Title: Dusp21 Dual specificity phosphatase 21, Mus musculus

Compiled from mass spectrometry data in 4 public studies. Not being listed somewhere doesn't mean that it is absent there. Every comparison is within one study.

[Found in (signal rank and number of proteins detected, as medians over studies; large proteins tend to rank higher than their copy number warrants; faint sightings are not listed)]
- sperm  #1900 of 4600 (2 studies, 1300 to 2400)
- testis  #5400 of 8400 (1 study)

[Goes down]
- sperm from the cauda epididymis of 8-week-old male mice; Tmem232 knockout vs wild type: 2.7x (n=3)
- epididymal spermatozoa of adult C57BL/6J mice; Tekt5 knockout vs wild type: 19x (n=3)